RPL18 – Large ribosomal subunit protein eL18 in Sus scrofa [Q95342]

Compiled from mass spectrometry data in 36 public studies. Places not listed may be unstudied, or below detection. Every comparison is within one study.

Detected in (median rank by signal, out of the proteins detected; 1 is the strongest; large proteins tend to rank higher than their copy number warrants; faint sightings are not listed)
- pancreatic ductal organoids | #97 of 8300 (1 study)
- pancreas | #100 of 6500 (2 studies, 20 to 180)
- pituitary gland | #110 of 6400 (1 study)
- cecum | #120 of 3500 (1 study)
- duodenum | #120 of 3500 (1 study)
- distal colon | #120 of 3200 (1 study)
- lung | #240 of 6100 (1 study)
- ileum | #190 of 3300 (1 study)
- proximal colon | #200 of 3500 (1 study)
- jejunum | #210 of 3500 (1 study)
- articular cartilage | #83 of 520 (1 study)
- jejunum (Sus scrofa domesticus with Porcine epidemic diarrhea virus) | #140 of 1300 (1 study)
- oocytes | #170 of 1700 (1 study)
- stomach pylorus | #250 of 3000 (1 study)
- IPEC-J2 cells (Sus scrofa with Salmonella enterica) | #240 of 2100 (1 study)
- left atrium | #380 of 5200 (1 study)
- jejunum | #200 of 1300 (1 study)
- right ventricle | #400 of 5000 (1 study)
- right atrium | #420 of 5200 (1 study)
- left ventricle | #420 of 5000 (1 study)
- small intestine submucosa | #240 of 1300 (1 study)
- peripheral blood mononuclear cells | #360 of 2800 (1 study)
- breast | #320 of 2200 (1 study)
- IPEC-J2 cells | #370 of 2000 (1 study)
- liver | #650 of 3700 (2 studies, 470 to 830)
- artery | #580 of 2100 (1 study)
- heart | #640 of 2400 (1 study)
- bladder urothelium | #300 of 490 (1 study)
- lung | #740 of 2800 (2 studies, 180 to 1300)
- skeletal muscle | #790 of 3000 (1 study)
- retina | #380 of 630 (2 studies, 370 to 380)
- vocal fold | #650 of 1600 (1 study)
- heart left ventricle | #1000 of 3500 (1 study)
- stomach fundus | #840 of 2400 (1 study)
- heart | #710 of 1400 (1 study)
- caudate nucleus | #1400 of 5100 (1 study)
- cerebral cortex | #1400 of 4600 (1 study)
- airway leukocytes | #1000 of 2400 (1 study)
- fermented sausage (Sus scrofa with Lactococcus lactis) | #1000 of 1900 (1 study)
- anterior pituitary cells | #2200 of 6400 (1 study)
- kidney | #1700 of 3300 (1 study)
- granulosa cells | #1900 of 3700 (2 studies, 1600 to 2200)

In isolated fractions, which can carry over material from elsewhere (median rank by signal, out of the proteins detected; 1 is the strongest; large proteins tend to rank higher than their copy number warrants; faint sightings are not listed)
- liver, microsomes | #88 of 1600 (1 study)
- small intestine, extracellular matrix | #80 of 700 (1 study)
- liver, microsomes | #160 of 1800 (1 study)
- stomach, decellularized extracellular matrix | #79 of 310 (1 study)
- small intestine, decellularized extracellular matrix | #82 of 320 (1 study)
- breast, decellularized extracellular matrix | #180 of 1300 (1 study)
- gastric parietal cells, stimulation-associated vesicles | #670 of 2400 (1 study)